Daphnia magna APZ42_020050, Phytanoyl-CoA dioxygenase

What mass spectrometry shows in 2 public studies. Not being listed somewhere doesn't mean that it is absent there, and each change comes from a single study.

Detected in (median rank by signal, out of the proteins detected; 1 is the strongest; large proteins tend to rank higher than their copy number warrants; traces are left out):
- gut	no. 260 of 5000 (1 study)
- whole organism	no. 400 of 2300 (1 study)
- whole body	no. 650 of 4400 (1 study)